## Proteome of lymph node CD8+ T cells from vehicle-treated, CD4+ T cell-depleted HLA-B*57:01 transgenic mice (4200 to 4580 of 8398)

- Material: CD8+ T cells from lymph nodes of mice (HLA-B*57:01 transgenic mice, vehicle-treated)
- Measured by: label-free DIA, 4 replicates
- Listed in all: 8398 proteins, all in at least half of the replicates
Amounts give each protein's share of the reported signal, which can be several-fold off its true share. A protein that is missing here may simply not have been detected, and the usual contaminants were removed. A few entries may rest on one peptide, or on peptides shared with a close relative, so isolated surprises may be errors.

4200. Rad54l2 [10 ppm]
4201. Cdk4 [10 ppm]
4202. Eef2k [10 ppm]
4203. Ccdc71 [10 ppm]
4204. Plcl2 [10 ppm]
4205. Ttc5 [10 ppm]
4206. Dcaf5 [10 ppm]
4207. Ascc3 [10 ppm]
4208. Ncdn [10 ppm]
4209. Tbpl1 [10 ppm]
4210. Slc12a6 [10 ppm]
4211. Gns [10 ppm]
4212. Cep152 [10 ppm]
4213. Scyl2 [10 ppm]
4214. Prr14 [10 ppm]
4215. Eif4ebp1 [10 ppm]
4216. Rsrc1 [10 ppm]
4217. Rpl36a [10 ppm]
4218. Hide1 [10 ppm]
4219. Klhl11 [10 ppm]
4220. Hspbap1 [10 ppm]
4221. Lmf1 [10 ppm]
4222. Ankrd17 [10 ppm]
4223. Commd5 [10 ppm]
4224. Mrpl48 [10 ppm]
4225. Mvb12a [10 ppm]
4226. Xxylt1 [10 ppm]
4227. Afg3l1 [10 ppm]
4228. Eef1akmt2 [10 ppm]
4229. Lnpk [10 ppm]
4230. Spty2d1 [10 ppm]
4231. Nt5dc3 [10 ppm]
4232. Slc25a51 [10 ppm]
4233. Apoe [10 ppm]
4234. Exosc4 [10 ppm]
4235. Nadk2 [10 ppm]
4236. Ube2j1 [10 ppm]
4237. Ppm1m [10 ppm]
4238. Kdm1b [10 ppm]
4239. Mfap1a/Mfap1b [10 ppm]
4240. Scpep1 [10 ppm]
4241. Jak3 [10 ppm]
4242. Helz2 [10 ppm]
4243. Gigyf2 [10 ppm]
4244. Mtmr2 [10 ppm]
4245. Crebbp [10 ppm]
4246. Pik3cg [10 ppm]
4247. Folr2 [10 ppm]
4248. Cd28 [10 ppm]
4249. Fsaf1 [10 ppm]
4250. Aldh7a1 [10 ppm]
4251. Mpeg1 [10 ppm]
4252. Pon2 [10 ppm]
4253. Rabgap1 [10 ppm]
4254. Tmem123 [10 ppm]
4255. Setd6 [10 ppm]
4256. Top3b [10 ppm]
4257. Klhl36 [10 ppm]
4258. Adcy7 [10 ppm]
4259. Cep350 [10 ppm]
4260. Dyrk1a [10 ppm]
4261. Ppp1r13b [10 ppm]
4262. Bpgm [10 ppm]
4263. Rbm33 [10 ppm]
4264. Ints15 [10 ppm]
4265. Cfap418 [10 ppm]
4266. Pex19 [10 ppm]
4267. Ltn1 [10 ppm]
4268. Trim27 [10 ppm]
4269. Dnmt3a [10 ppm]
4270. Des [10 ppm]
4271. Elmo2 [10 ppm]
4272. Plcb3 [10 ppm]
4273. Heatr6 [10 ppm]
4274. Trim11 [10 ppm]
4275. Dusp11 [10 ppm]
4276. Atxn1 [10 ppm]
4277. Cdk17 [10 ppm]
4278. Swi5 [10 ppm]
4279. Itgam [10 ppm]
4280. Kyat3 [10 ppm]
4281. Micos13 [10 ppm]
4282. Cmss1 [10 ppm]
4283. Golga2 [10 ppm]
4284. Poc5 [10 ppm]
4285. Ahdc1 [10 ppm]
4286. Klf13 [10 ppm]
4287. Sts [10 ppm]
4288. Inf2 [10 ppm]
4289. Pi4k2a [10 ppm]
4290. Lxn [10 ppm]
4291. Trabd [10 ppm]
4292. Noa1 [10 ppm]
4293. Polr1d [10 ppm]
4294. Pctp [10 ppm]
4295. Basp1 [10 ppm]
4296. Gripap1 [10 ppm]
4297. Brd7 [9.9 ppm]
4298. Gba2 [9.9 ppm]
4299. Uhrf1 [9.9 ppm]
4300. Wbp4 [9.9 ppm]
4301. Bscl2 [9.9 ppm]
4302. Rps6kb1 [9.9 ppm]
4303. Ampd3 [9.9 ppm]
4304. Kmt2b [9.9 ppm]
4305. Serpinc1 [9.9 ppm]
4306. Pkn2 [9.9 ppm]
4307. Orc5 [9.9 ppm]
4308. Cdyl2 [9.9 ppm]
4309. Xylt2 [9.9 ppm]
4310. Tmem65 [9.9 ppm]
4311. Wdr73 [9.9 ppm]
4312. Ankrd28 [9.9 ppm]
4313. Gins1 [9.9 ppm]
4314. Sgsm3 [9.9 ppm]
4315. Tmem186 [9.9 ppm]
4316. Ints2 [9.9 ppm]
4317. Dcp1a [9.9 ppm]
4318. Ncf1 [9.9 ppm]
4319. Ltv1 [9.8 ppm]
4320. Golga3 [9.8 ppm]
4321. Cd22 [9.8 ppm]
4322. Cradd [9.8 ppm]
4323. Amer1 [9.8 ppm]
4324. Klc4 [9.8 ppm]
4325. Prex2 [9.8 ppm]
4326. Rpl29 [9.8 ppm]
4327. Stx16 [9.8 ppm]
4328. Eif2ak4 [9.8 ppm]
4329. Znf598 [9.8 ppm]
4330. Bmf [9.8 ppm]
4331. Gipc1 [9.8 ppm]
4332. Epb41l2 [9.8 ppm]
4333. Tcf20 [9.8 ppm]
4334. Junb [9.8 ppm]
4335. Bcor [9.8 ppm]
4336. Aldh1l1 [9.7 ppm]
4337. Chchd4 [9.7 ppm]
4338. Xaf1 [9.7 ppm]
4339. Osbpl11 [9.7 ppm]
4340. Chd9 [9.7 ppm]
4341. Rbfa [9.7 ppm]
4342. Gla [9.7 ppm]
4343. Ccdc175 [9.7 ppm]
4344. Marf1 [9.7 ppm]
4345. Taf8 [9.7 ppm]
4346. Dnlz [9.7 ppm]
4347. Idnk [9.7 ppm]
4348. Armc7 [9.7 ppm]
4349. Med16 [9.7 ppm]
4350. Soat1 [9.7 ppm]
4351. Hgsnat [9.7 ppm]
4352. Cep97 [9.7 ppm]
4353. Fpgt [9.7 ppm]
4354. Mtm1 [9.7 ppm]
4355. Tiam1 [9.7 ppm]
4356. Timeless [9.7 ppm]
4357. Kansl3 [9.7 ppm]
4358. Gtf3c2 [9.7 ppm]
4359. Crbn [9.7 ppm]
4360. Abcc1 [9.7 ppm]
4361. Map2k7 [9.6 ppm]
4362. Czib [9.6 ppm]
4363. Shprh [9.6 ppm]
4364. Nkap [9.6 ppm]
4365. Panx1 [9.6 ppm]
4366. Wdr6 [9.6 ppm]
4367. Vti1a [9.6 ppm]
4368. Tom1 [9.6 ppm]
4369. Nudt14 [9.6 ppm]
4370. Tnfrsf13c [9.6 ppm]
4371. Prune1 [9.6 ppm]
4372. Cstf2t [9.6 ppm]
4373. Crk [9.6 ppm]
4374. Ano6 [9.6 ppm]
4375. Efr3a [9.6 ppm]
4376. Golga4 [9.6 ppm]
4377. Dcaf11 [9.6 ppm]
4378. Map7d1 [9.6 ppm]
4379. Slc25a32 [9.6 ppm]
4380. Tbce [9.6 ppm]
4381. Rxrb [9.6 ppm]
4382. Pgap1 [9.6 ppm]
4383. Bltp3b [9.6 ppm]
4384. Otud7b [9.6 ppm]
4385. Tor3a [9.6 ppm]
4386. Msto1 [9.5 ppm]
4387. Hook3 [9.5 ppm]
4388. Adat1 [9.5 ppm]
4389. Smarcal1 [9.5 ppm]
4390. Ccs [9.5 ppm]
4391. Itga6 [9.5 ppm]
4392. Fbxw11 [9.5 ppm]
4393. Prr12 [9.5 ppm]
4394. Ddx28 [9.5 ppm]
4395. Borcs7 [9.5 ppm]
4396. Abcb1a [9.5 ppm]
4397. Slc4a2 [9.5 ppm]
4398. Pole4 [9.5 ppm]
4399. Nedd9 [9.5 ppm]
4400. Rictor [9.5 ppm]
4401. Il6ra [9.5 ppm]
4402. Rabl6 [9.5 ppm]
4403. Ccsap [9.5 ppm]
4404. Cog7 [9.4 ppm]
4405. Cand2 [9.4 ppm]
4406. Mars2 [9.4 ppm]
4407. Psph [9.4 ppm]
4408. Icam1 [9.4 ppm]
4409. Nucb2 [9.4 ppm]
4410. Sharpin [9.4 ppm]
4411. Trim65 [9.4 ppm]
4412. Usp19 [9.4 ppm]
4413. Setdb2 [9.4 ppm]
4414. Wdr91 [9.4 ppm]
4415. Fbxo28 [9.4 ppm]
4416. Chd5 [9.4 ppm]
4417. C1galt1 [9.4 ppm]
4418. Tnrc6b [9.4 ppm]
4419. Msl1 [9.4 ppm]
4420. Golga5 [9.4 ppm]
4421. Q91V76 Ester hydrolase C11orf54 homolog [9.4 ppm]
4422. Cant1 [9.4 ppm]
4423. Cmc1 [9.4 ppm]
4424. Pon3 [9.4 ppm]
4425. Asf1b [9.4 ppm]
4426. Pdzd8 [9.4 ppm]
4427. Mmgt1 [9.3 ppm]
4428. Hcfc2 [9.3 ppm]
4429. Znf830 [9.3 ppm]
4430. Tor1a [9.3 ppm]
4431. Mdm1 [9.3 ppm]
4432. Tbck [9.3 ppm]
4433. Bcl9l [9.3 ppm]
4434. Mff [9.3 ppm]
4435. Ttc39b [9.3 ppm]
4436. Aim2 [9.3 ppm]
4437. Cdk7 [9.3 ppm]
4438. Pigx [9.3 ppm]
4439. Washc3 [9.3 ppm]
4440. Abcd3 [9.3 ppm]
4441. Borcs6 [9.3 ppm]
4442. Atp6ap1 [9.3 ppm]
4443. Pou2f1 [9.3 ppm]
4444. Usp36 [9.3 ppm]
4445. Kansl1 [9.3 ppm]
4446. Mrpl40 [9.3 ppm]
4447. Serpinh1 [9.3 ppm]
4448. Trappc13 [9.3 ppm]
4449. Dgat1 [9.3 ppm]
4450. Ldlrap1 [9.3 ppm]
4451. Znf8 [9.3 ppm]
4452. Actr6 [9.3 ppm]
4453. Nlrc3 [9.3 ppm]
4454. Pex39 [9.2 ppm]
4455. Mtmr4 [9.2 ppm]
4456. Polr2d [9.2 ppm]
4457. Atg9a [9.2 ppm, found in 3 of 4]
4458. Ddx55 [9.2 ppm]
4459. Smg9 [9.2 ppm]
4460. Zdhhc3 [9.2 ppm]
4461. Smad2 [9.2 ppm]
4462. Dph1 [9.2 ppm]
4463. Nsdhl [9.2 ppm]
4464. Setd7 [9.2 ppm]
4465. Mrc1 [9.2 ppm]
4466. Ralgapa1 [9.2 ppm]
4467. Znrd2 [9.2 ppm]
4468. Txndc15 [9.2 ppm]
4469. Akr1b8 [9.2 ppm]
4470. Endod1 [9.2 ppm]
4471. Lin9 [9.1 ppm]
4472. Mvd [9.1 ppm]
4473. Rufy1 [9.1 ppm]
4474. Mbd1 [9.1 ppm]
4475. Chmp7 [9.1 ppm]
4476. Uvrag [9.1 ppm]
4477. Anapc1 [9.1 ppm]
4478. Rab33b [9.1 ppm]
4479. Rab11fip1 [9.1 ppm]
4480. Chmp2b [9.1 ppm]
4481. Isoc2b [9.1 ppm]
4482. Gucy2c [9.1 ppm]
4483. Gna11 [9.1 ppm]
4484. Atxn3 [9.1 ppm]
4485. Mettl2 [9.1 ppm]
4486. Q8C5K5 Uncharacterized protein CXorf38 homolog [9.1 ppm]
4487. Ube2f [9.1 ppm]
4488. Cdk5 [9.1 ppm]
4489. Dctn6 [9.1 ppm]
4490. Epc1 [9.1 ppm]
4491. Ell [9.1 ppm]
4492. Ehbp1l1 [9.1 ppm]
4493. Atp6v1f [9.1 ppm]
4494. Rabep1 [9.1 ppm]
4495. C3 [9.1 ppm]
4496. Fam193a [9 ppm]
4497. Nr2c2ap [9 ppm]
4498. Szrd1 [9 ppm]
4499. Nfkbie [9 ppm]
4500. Mccc2 [9 ppm]
4501. Taf3 [9 ppm]
4502. Rptor [9 ppm]
4503. Nepro [9 ppm]
4504. Slc25a46 [9 ppm]
4505. Tatdn1 [9 ppm]
4506. Trafd1 [9 ppm]
4507. Xpnpep1 [9 ppm]
4508. Ap4b1 [9 ppm]
4509. Gosr1 [9 ppm]
4510. Abhd17b [9 ppm]
4511. Oasl2 [9 ppm]
4512. Nsun6 [9 ppm]
4513. Arfgef1 [9 ppm]
4514. Dennd10 [9 ppm]
4515. Lipt1 [8.9 ppm]
4516. Lman2l [8.9 ppm]
4517. Rasa4 [8.9 ppm]
4518. Tmem126b [8.9 ppm]
4519. Relb [8.9 ppm]
4520. Fundc1 [8.9 ppm]
4521. Mrpl14 [8.9 ppm]
4522. Clic4 [8.9 ppm]
4523. Mapkapk3 [8.9 ppm]
4524. Vps53 [8.9 ppm]
4525. Cdkn1b [8.9 ppm]
4526. Terf1 [8.9 ppm]
4527. Sco2 [8.9 ppm]
4528. Ubp1 [8.9 ppm]
4529. Taf1 [8.9 ppm]
4530. Tigar [8.9 ppm]
4531. Paox [8.9 ppm]
4532. Il7r [8.9 ppm]
4533. Mcm9 [8.9 ppm]
4534. Opa3 [8.9 ppm]
4535. Rrp36 [8.8 ppm]
4536. Fscn1 [8.8 ppm]
4537. Cd72 [8.8 ppm]
4538. Mettl17 [8.8 ppm]
4539. Ncoa6 [8.8 ppm]
4540. Sdhaf2 [8.8 ppm]
4541. Scaf1 [8.8 ppm]
4542. Lrrc1 [8.8 ppm]
4543. Lnx2 [8.8 ppm]
4544. Fntb [8.8 ppm]
4545. Poc1a [8.8 ppm]
4546. Fastkd2 [8.8 ppm]
4547. Nup42 [8.8 ppm]
4548. Mipep [8.8 ppm]
4549. Agfg2 [8.8 ppm]
4550. Fbxo45 [8.8 ppm]
4551. Eeig1 [8.8 ppm]
4552. Cds1 [8.8 ppm]
4553. Dym [8.8 ppm]
4554. Sde2 [8.8 ppm]
4555. Ttc33 [8.7 ppm]
4556. Abca7 [8.7 ppm]
4557. Col1a1 [8.7 ppm]
4558. Traf1 [8.7 ppm]
4559. Bag4 [8.7 ppm]
4560. Med28 [8.7 ppm]
4561. Dph7 [8.7 ppm]
4562. Dhcr24 [8.7 ppm]
4563. Naa10 [8.7 ppm]
4564. Cyp51a1 [8.7 ppm]
4565. Pola1 [8.7 ppm]
4566. Becn1 [8.7 ppm]
4567. Coq7 [8.7 ppm]
4568. Fkbp11 [8.7 ppm]
4569. Slc25a15 [8.7 ppm]
4570. Pacs2 [8.7 ppm]
4571. Tubgcp5 [8.6 ppm]
4572. Fry [8.6 ppm]
4573. Tmem147 [8.6 ppm]
4574. Maf1 [8.6 ppm]
4575. Nenf [8.6 ppm]
4576. Saysd1 [8.6 ppm]
4577. Srpk2 [8.6 ppm]
4578. Pip5k1a [8.6 ppm]
4579. Fam120c [8.6 ppm]
4580. Slc30a1 [8.6 ppm]